**Candida albicans SEC21 Coatomer subunit gamma**

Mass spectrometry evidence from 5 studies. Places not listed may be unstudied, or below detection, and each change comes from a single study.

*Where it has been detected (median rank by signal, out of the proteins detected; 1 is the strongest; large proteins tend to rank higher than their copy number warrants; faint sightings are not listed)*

cultured cells; #560 of 3600 (3 studies, 330 to 930)
bone marrow-derived macrophages (Mus musculus with Candida albicans); #1300 of 9300 (1 study)

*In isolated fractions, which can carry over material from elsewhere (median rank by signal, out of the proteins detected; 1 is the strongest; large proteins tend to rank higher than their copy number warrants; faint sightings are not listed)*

cultured cells, mitochondria; #140 of 2000 (1 study)